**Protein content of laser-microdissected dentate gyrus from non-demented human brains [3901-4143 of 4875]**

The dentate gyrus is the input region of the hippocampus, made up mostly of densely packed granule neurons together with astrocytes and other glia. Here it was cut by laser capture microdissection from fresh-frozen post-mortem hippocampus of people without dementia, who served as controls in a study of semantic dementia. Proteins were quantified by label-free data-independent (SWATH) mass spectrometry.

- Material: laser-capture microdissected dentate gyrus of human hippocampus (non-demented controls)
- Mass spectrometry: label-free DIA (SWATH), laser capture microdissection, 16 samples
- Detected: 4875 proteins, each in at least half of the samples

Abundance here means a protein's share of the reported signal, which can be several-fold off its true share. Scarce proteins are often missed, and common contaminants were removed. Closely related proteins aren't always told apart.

- EML1, Echinoderm microtubule-associated protein-like 1  17 ppm
- ELMOD2, ELMO domain-containing protein 2  17 ppm, found in 12 of 16
- INTS13, Integrator complex subunit 13  17 ppm, found in 15 of 16
- NUDT16, U8 snoRNA-decapping enzyme  17 ppm
- CACNA1C, Voltage-dependent L-type calcium channel subunit alpha-1C  17 ppm, found in 15 of 16
- PITPNM1, Membrane-associated phosphatidylinositol transfer protein 1  17 ppm, found in 14 of 16
- RNF170, E3 ubiquitin-protein ligase RNF170  17 ppm, found in 14 of 16
- SRCAP, Helicase SRCAP  17 ppm, found in 13 of 16
- CBX7, Chromobox protein homolog 7  17 ppm, found in 15 of 16
- PPIF, Peptidyl-prolyl cis-trans isomerase F, mitochondrial  17 ppm
- CCZ1B/CCZ1, Vacuolar fusion protein CCZ1 homolog B  17 ppm, found in 15 of 16
- PPM1L, Protein phosphatase 1L  17 ppm, found in 15 of 16
- DNAJB12, DnaJ homolog subfamily B member 12  17 ppm, found in 15 of 16
- ZHX2, Zinc fingers and homeoboxes protein 2  17 ppm, found in 11 of 16
- MED24, Mediator of RNA polymerase II transcription subunit 24  17 ppm, found in 13 of 16
- FXYD6, FXYD domain-containing ion transport regulator 6  17 ppm
- BTD, Biotinidase  17 ppm, found in 12 of 16
- DAPK1, Death-associated protein kinase 1  17 ppm
- DDX21, Nucleolar RNA helicase 2  17 ppm
- RBM27, RNA-binding protein 27  17 ppm, found in 15 of 16
- GRM5, Metabotropic glutamate receptor 5  17 ppm, found in 13 of 16
- ZMYND11, Zinc finger MYND domain-containing protein 11  17 ppm, found in 13 of 16
- HLCS, Biotin--protein ligase  17 ppm, found in 12 of 16
- TNFAIP8L3, Tumor necrosis factor alpha-induced protein 8-like protein 3  17 ppm
- ALOX5AP, Arachidonate 5-lipoxygenase-activating protein  17 ppm, found in 14 of 16
- TIMMDC1, Complex I assembly factor TIMMDC1, mitochondrial  17 ppm, found in 13 of 16
- VPS26C, Vacuolar protein sorting-associated protein 26C  17 ppm
- TRIM47, E3 ubiquitin-protein ligase TRIM47  17 ppm, found in 15 of 16
- TTC9B, Tetratricopeptide repeat protein 9B  17 ppm
- RTN4IP1, NAD(P)H oxidoreductase RTN4IP1, mitochondrial  17 ppm
- MED14, Mediator of RNA polymerase II transcription subunit 14  17 ppm, found in 15 of 16
- SPARC, SPARC  17 ppm, found in 14 of 16
- ADHFE1, Hydroxyacid-oxoacid transhydrogenase, mitochondrial  17 ppm, found in 12 of 16
- TIGAR, Fructose-2,6-bisphosphatase TIGAR  17 ppm
- CACNB2, Voltage-dependent L-type calcium channel subunit beta-2  17 ppm
- EPS15, Epidermal growth factor receptor substrate 15  17 ppm
- SEC23B, Protein transport protein Sec23B  17 ppm
- MAEA, E3 ubiquitin-protein transferase MAEA  17 ppm, found in 15 of 16
- PPIL2, RING-type E3 ubiquitin-protein ligase PPIL2  17 ppm
- BRCC3, Lys-63-specific deubiquitinase BRCC36  17 ppm
- INPP5A, Inositol polyphosphate-5-phosphatase A  17 ppm, found in 14 of 16
- DENND4B, DENN domain-containing protein 4B  17 ppm, found in 15 of 16
- MRPL44, Large ribosomal subunit protein mL44  17 ppm
- KIT, Mast/stem cell growth factor receptor Kit  17 ppm
- EFR3A, Protein EFR3 homolog A  17 ppm, found in 15 of 16
- STAG1, Cohesin subunit SA-1  17 ppm, found in 15 of 16
- HLA-DRB1, HLA class II histocompatibility antigen, DRB1 beta chain  17 ppm, found in 12 of 16
- FBXO7, F-box only protein 7  17 ppm
- IPO11, Importin-11  17 ppm
- PDCL, Phosducin-like protein  17 ppm, found in 14 of 16
- FBXO44, F-box only protein 44  17 ppm
- PTPRC, Receptor-type tyrosine-protein phosphatase C  17 ppm, found in 12 of 16
- RCOR3/RCOR1, REST corepressor 3  17 ppm, found in 15 of 16
- EXOC6B, Exocyst complex component 6B  17 ppm
- GLA, Alpha-galactosidase A  17 ppm
- KIAA0930, Uncharacterized protein KIAA0930  17 ppm, found in 10 of 16
- VAMP1, Vesicle-associated membrane protein 1  17 ppm
- PYCARD, Apoptosis-associated speck-like protein containing a CARD  17 ppm
- UTP4, U3 small nucleolar RNA-associated protein 4 homolog  17 ppm, found in 15 of 16
- MED1, Mediator of RNA polymerase II transcription subunit 1  17 ppm, found in 15 of 16
- MEMO1, Protein MEMO1  17 ppm
- UTRN, Utrophin  17 ppm
- SQOR, Sulfide:quinone oxidoreductase, mitochondrial  16 ppm
- NAPRT, Nicotinate phosphoribosyltransferase  16 ppm, found in 14 of 16
- VSTM2L, V-set and transmembrane domain-containing protein 2-like protein  16 ppm, found in 15 of 16
- UBL4A, Ubiquitin-like protein 4A  16 ppm, found in 13 of 16
- VCPIP1, Deubiquitinating protein VCPIP1  16 ppm
- MCM2, DNA replication licensing factor MCM2  16 ppm, found in 14 of 16
- PPFIA1, Liprin-alpha-1  16 ppm, found in 12 of 16
- WTAP, Pre-mRNA-splicing regulator WTAP  16 ppm, found in 15 of 16
- LRRC8B, Volume-regulated anion channel subunit LRRC8B  16 ppm, found in 13 of 16
- NUBPL, Iron-sulfur cluster transfer protein NUBPL  16 ppm, found in 15 of 16
- BRINP1, BMP/retinoic acid-inducible neural-specific protein 1  16 ppm
- R3HDM2, R3H domain-containing protein 2  16 ppm, found in 14 of 16
- SEMA4D, Semaphorin-4D  16 ppm
- PEX5, Peroxisomal targeting signal 1 receptor  16 ppm, found in 12 of 16
- CDC42BPA, Serine/threonine-protein kinase MRCK alpha  16 ppm, found in 15 of 16
- CCDC124, Coiled-coil domain-containing protein 124  16 ppm, found in 14 of 16
- CRELD1, Protein disulfide isomerase CRELD1  16 ppm, found in 10 of 16
- RABAC1, Prenylated Rab acceptor protein 1  16 ppm, found in 14 of 16
- GNE, Bifunctional UDP-N-acetylglucosamine 2-epimerase/N-acetylmannosamine kinase  16 ppm, found in 14 of 16
- UTP15, U3 small nucleolar RNA-associated protein 15 homolog  16 ppm
- GPKOW, G-patch domain and KOW motifs-containing protein  16 ppm, found in 14 of 16
- SF3B6, Splicing factor 3B subunit 6  16 ppm, found in 15 of 16
- KBTBD4, Kelch repeat and BTB domain-containing protein 4  16 ppm
- MTIF2, Translation initiation factor IF-2, mitochondrial  16 ppm, found in 12 of 16
- EDC3, Enhancer of mRNA-decapping protein 3  16 ppm, found in 15 of 16
- EXD2, Exonuclease 3'-5' domain-containing protein 2  16 ppm, found in 15 of 16
- SGSM1, Small G protein signaling modulator 1  16 ppm, found in 14 of 16
- HOMER3, Homer protein homolog 3  16 ppm, found in 13 of 16
- GSTZ1, Maleylacetoacetate isomerase  16 ppm
- MFAP1, Microfibrillar-associated protein 1  16 ppm
- CDYL2, Chromodomain Y-like protein 2  16 ppm, found in 15 of 16
- ABHD14B, Putative protein-lysine deacylase ABHD14B  16 ppm, found in 14 of 16
- NOL9, Polynucleotide 5'-hydroxyl-kinase NOL9  16 ppm, found in 12 of 16
- RILPL1, RILP-like protein 1  16 ppm, found in 14 of 16
- ALG5, Dolichyl-phosphate beta-glucosyltransferase  16 ppm, found in 11 of 16
- COMMD9, COMM domain-containing protein 9  16 ppm, found in 15 of 16
- NGLY1, Peptide-N(4)-(N-acetyl-beta-glucosaminyl)asparagine amidase  16 ppm, found in 14 of 16
- EPHA7, Ephrin type-A receptor 7  16 ppm, found in 15 of 16
- PIGO, GPI ethanolamine phosphate transferase 3, catalytic subunit  16 ppm, found in 15 of 16
- PARG, Poly(ADP-ribose) glycohydrolase  16 ppm, found in 15 of 16
- OPLAH, 5-oxoprolinase  16 ppm
- JAK1, Tyrosine-protein kinase JAK1  16 ppm
- PSMB8, Proteasome subunit beta type-8  16 ppm, found in 15 of 16
- LARP6, La-related protein 6  16 ppm, found in 15 of 16
- GRM7, Metabotropic glutamate receptor 7  16 ppm, found in 14 of 16
- DCUN1D4, DCN1-like protein 4  16 ppm, found in 13 of 16
- CACUL1, CDK2-associated and cullin domain-containing protein 1  16 ppm, found in 14 of 16
- SHISA6, Protein shisa-6  16 ppm, found in 13 of 16
- CAPS, Calcyphosin  16 ppm, found in 13 of 16
- TATDN3, Deoxyribonuclease TATDN3  16 ppm, found in 15 of 16
- ANKRD13D, Ankyrin repeat domain-containing protein 13D  16 ppm
- RSF1, Remodeling and spacing factor 1  16 ppm, found in 15 of 16
- HLA-C, HLA class I histocompatibility antigen, C alpha chain  16 ppm, found in 11 of 16
- MORC2, ATPase MORC2  16 ppm, found in 14 of 16
- QRSL1, Glutamyl-tRNA(Gln) amidotransferase subunit A, mitochondrial  16 ppm, found in 15 of 16
- DNTTIP2, Deoxynucleotidyltransferase terminal-interacting protein 2  16 ppm, found in 15 of 16
- LACTB2, Endoribonuclease LACTB2  16 ppm
- SLC22A17, Solute carrier family 22 member 17  15 ppm
- CWC27, Spliceosome-associated protein CWC27 homolog  15 ppm, found in 15 of 16
- PCDH20, Protocadherin-20  15 ppm, found in 12 of 16
- LONP2, Lon protease homolog 2, peroxisomal  15 ppm
- WASF2, Actin-binding protein WASF2  15 ppm
- EIF2AK4, eIF-2-alpha kinase GCN2  15 ppm, found in 15 of 16
- INTS4, Integrator complex subunit 4  15 ppm, found in 15 of 16
- SLC30A1, Proton-coupled zinc antiporter SLC30A1  15 ppm
- TUBGCP4, Gamma-tubulin complex component 4  15 ppm, found in 11 of 16
- SYAP1, Synapse-associated protein 1  15 ppm, found in 15 of 16
- TTC5, Tetratricopeptide repeat protein 5  15 ppm
- HACE1, E3 ubiquitin-protein ligase HACE1  15 ppm
- SH3KBP1, SH3 domain-containing kinase-binding protein 1  15 ppm
- STARD3, StAR-related lipid transfer protein 3  15 ppm, found in 14 of 16
- RPS6KA3, Ribosomal protein S6 kinase alpha-3  15 ppm
- PRR36, Proline-rich protein 36  15 ppm
- XRN1, 5'-3' exoribonuclease 1  15 ppm, found in 15 of 16
- UBR3, E3 ubiquitin-protein ligase UBR3  15 ppm
- NASP, Nuclear autoantigenic sperm protein  15 ppm, found in 15 of 16
- WDR36, WD repeat-containing protein 36  15 ppm, found in 15 of 16
- AGPS, Alkyldihydroxyacetonephosphate synthase, peroxisomal  15 ppm
- MED12, Mediator of RNA polymerase II transcription subunit 12  15 ppm, found in 13 of 16
- PARD3, Partitioning defective 3 homolog  15 ppm, found in 15 of 16
- PGS1, CDP-diacylglycerol--glycerol-3-phosphate 3-phosphatidyltransferase, mitochondrial  15 ppm
- SCLY, Selenocysteine lyase  15 ppm
- GRIA4, Glutamate receptor 4  15 ppm
- EXOC6, Exocyst complex component 6  15 ppm, found in 13 of 16
- SGSM3, Small G protein signaling modulator 3  15 ppm, found in 13 of 16
- CAMSAP1, Calmodulin-regulated spectrin-associated protein 1  15 ppm
- PUM2, Pumilio homolog 2  15 ppm, found in 13 of 16
- APBA1, Amyloid-beta A4 precursor protein-binding family A member 1  15 ppm
- PDPR, Pyruvate dehydrogenase phosphatase regulatory subunit, mitochondrial  15 ppm, found in 12 of 16
- RAB8A, Ras-related protein Rab-8A  15 ppm
- GMPR2, GMP reductase 2  15 ppm
- MTA3, Metastasis-associated protein MTA3  15 ppm, found in 11 of 16
- TRUB1, Pseudouridylate synthase TRUB1  15 ppm, found in 14 of 16
- CCNY, Cyclin-Y  15 ppm
- AKTIP, AKT-interacting protein  15 ppm
- PPP6R3, Serine/threonine-protein phosphatase 6 regulatory subunit 3  15 ppm
- EHBP1, EH domain-binding protein 1  15 ppm
- ULK3, Serine/threonine-protein kinase ULK3  15 ppm
- SCAMP1, Secretory carrier-associated membrane protein 1  15 ppm
- TBCE, Tubulin-specific chaperone E  15 ppm
- TXNDC15, Thioredoxin domain-containing protein 15  15 ppm, found in 13 of 16
- NRDC, Nardilysin  15 ppm
- NOP9, Nucleolar protein 9  15 ppm
- AMDHD2, N-acetylglucosamine-6-phosphate deacetylase  15 ppm, found in 11 of 16
- PARS2, Probable proline--tRNA ligase, mitochondrial  15 ppm, found in 14 of 16
- LRRC41, Leucine-rich repeat-containing protein 41  15 ppm
- RNGTT, mRNA-capping enzyme  15 ppm, found in 13 of 16
- SLC38A3, Sodium-coupled neutral amino acid transporter 3  15 ppm, found in 15 of 16
- HIKESHI, Protein Hikeshi  15 ppm
- SDF2L1, Stromal cell-derived factor 2-like protein 1  15 ppm
- FBXL20, F-box/LRR-repeat protein 20  15 ppm
- DEGS1, Sphingolipid delta(4)-desaturase DES1  15 ppm, found in 15 of 16
- EXOSC9, Exosome complex component RRP45  15 ppm, found in 15 of 16
- SNRPC, U1 small nuclear ribonucleoprotein C  15 ppm, found in 14 of 16
- ARMCX2, Armadillo repeat-containing X-linked protein 2  15 ppm
- NEK9, Serine/threonine-protein kinase Nek9  15 ppm
- ERCC3, General transcription and DNA repair factor IIH helicase/translocase subunit XPB  15 ppm, found in 15 of 16
- OSBPL6, Oxysterol-binding protein-related protein 6  15 ppm
- CHP1, Calcineurin B homologous protein 1  15 ppm
- MRPL13, Large ribosomal subunit protein uL13m  15 ppm, found in 15 of 16
- RC3H2, Roquin-2  15 ppm, found in 15 of 16
- RFC2, Replication factor C subunit 2  15 ppm, found in 15 of 16
- PTP4A1, Protein tyrosine phosphatase type IVA 1  15 ppm, found in 15 of 16
- DCP1A, mRNA-decapping enzyme 1A  15 ppm, found in 13 of 16
- CALD1, Caldesmon  15 ppm
- STIM2, Stromal interaction molecule 2  15 ppm
- NCBP3, Nuclear cap-binding protein subunit 3  14 ppm, found in 14 of 16
- GTF2F1, General transcription factor IIF subunit 1  14 ppm, found in 13 of 16
- SYT17, Synaptotagmin-17  14 ppm
- PPM1K, Protein phosphatase Mn(2+)-dependent 1K  14 ppm, found in 13 of 16
- ZFPM2, Zinc finger protein ZFPM2  14 ppm, found in 14 of 16
- NOC2L, Nucleolar complex protein 2 homolog  14 ppm, found in 14 of 16
- WARS2, Tryptophan--tRNA ligase, mitochondrial  14 ppm, found in 14 of 16
- UTP14A, U3 small nucleolar RNA-associated protein 14 homolog A  14 ppm, found in 15 of 16
- SYNE2, Nesprin-2  14 ppm, found in 15 of 16
- MAN1C1, Mannosyl-oligosaccharide 1,2-alpha-mannosidase IC  14 ppm, found in 15 of 16
- PDCD5, Programmed cell death protein 5  14 ppm, found in 14 of 16
- TDP2, Tyrosyl-DNA phosphodiesterase 2  14 ppm, found in 13 of 16
- IQSEC3, IQ motif and SEC7 domain-containing protein 3  14 ppm
- FBXL8, F-box/LRR-repeat protein 8  14 ppm, found in 14 of 16
- SCAPER, S phase cyclin A-associated protein in the endoplasmic reticulum  14 ppm, found in 15 of 16
- GLMN, Glomulin  14 ppm
- NT5C1A, Cytosolic 5'-nucleotidase 1A  14 ppm
- ST7, Suppressor of tumorigenicity 7 protein  14 ppm, found in 12 of 16
- ARAP1, Arf-GAP with Rho-GAP domain, ANK repeat and PH domain-containing protein 1  14 ppm
- ITPKB, Inositol-trisphosphate 3-kinase B  14 ppm, found in 15 of 16
- ALG1, Chitobiosyldiphosphodolichol beta-mannosyltransferase  14 ppm, found in 15 of 16
- NAGA, Alpha-N-acetylgalactosaminidase  14 ppm, found in 14 of 16
- RENBP, N-acylglucosamine 2-epimerase  14 ppm
- GCC2, GRIP and coiled-coil domain-containing protein 2  14 ppm, found in 13 of 16
- ATP6V1G1, V-type proton ATPase subunit G 1  14 ppm, found in 14 of 16
- HCCS, Holocytochrome c-type synthase  14 ppm, found in 15 of 16
- MPRIP, Myosin phosphatase Rho-interacting protein  14 ppm
- ZFYVE9, Zinc finger FYVE domain-containing protein 9  14 ppm, found in 15 of 16
- SMN1, Survival motor neuron protein  14 ppm, found in 14 of 16
- PHKG1, Phosphorylase b kinase gamma catalytic chain, skeletal muscle/heart isoform  14 ppm, found in 14 of 16
- DPF3, Zinc finger protein DPF3  14 ppm, found in 15 of 16
- MGRN1, E3 ubiquitin-protein ligase MGRN1  14 ppm, found in 15 of 16
- STEAP3, Metalloreductase STEAP3  14 ppm, found in 13 of 16
- PDF, Peptide deformylase, mitochondrial  14 ppm, found in 15 of 16
- TNS1, Tensin-1  14 ppm
- PJA2, E3 ubiquitin-protein ligase Praja-2  14 ppm
- ALDH18A1, Delta-1-pyrroline-5-carboxylate synthase  14 ppm
- RGS12, Regulator of G-protein signaling 12  14 ppm
- TXLNA, Alpha-taxilin  14 ppm, found in 12 of 16
- LAMA5, Laminin subunit alpha-5  14 ppm, found in 13 of 16
- MIDEAS, Mitotic deacetylase-associated SANT domain protein  14 ppm, found in 15 of 16
- RAB40B, Ras-related protein Rab-40B  14 ppm, found in 14 of 16
- NECAP2, Adaptin ear-binding coat-associated protein 2  14 ppm, found in 11 of 16
- EXOSC10, Exosome complex component 10  14 ppm, found in 15 of 16
- MRPL22, Large ribosomal subunit protein uL22m  14 ppm
- PNMA8C, Paraneoplastic antigen-like protein 8C  14 ppm, found in 11 of 16
- TAOK3, Serine/threonine-protein kinase TAO3  14 ppm, found in 13 of 16
- UBE2J1, Ubiquitin-conjugating enzyme E2 J1  14 ppm, found in 13 of 16
- SNIP1, Smad nuclear-interacting protein 1  14 ppm, found in 14 of 16
- SCN8A, Sodium channel protein type 8 subunit alpha  14 ppm, found in 15 of 16
- AIFM3, Apoptosis-inducing factor 3  14 ppm, found in 14 of 16
- PIP5K1A, Phosphatidylinositol 4-phosphate 5-kinase type-1 alpha  14 ppm, found in 15 of 16
- PLEKHO2, Pleckstrin homology domain-containing family O member 2  14 ppm, found in 15 of 16
- SORCS2, VPS10 domain-containing receptor SorCS2  14 ppm, found in 14 of 16
- NUDT14, Uridine diphosphate glucose pyrophosphatase NUDT14  14 ppm, found in 9 of 16